Flavobacterium johnsoniae PAS/PAC sensor protein (Fjoh_2525)

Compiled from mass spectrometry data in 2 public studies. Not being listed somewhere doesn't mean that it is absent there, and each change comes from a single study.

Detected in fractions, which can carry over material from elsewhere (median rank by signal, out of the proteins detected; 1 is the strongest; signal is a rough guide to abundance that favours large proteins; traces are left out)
- cultured cells, soluble fraction — rank 160 of 2400 (1 study)
- cultured cells, membranes — rank 330 of 1700 (2 studies, 240 to 410)

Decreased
- BamA depletion (aTC removed 6 h) vs BamA induced (with aTC), in membranes of Flavobacterium johnsoniae UW101 bamA depletion strain grown in CYE medium: 2.4-fold (n=3)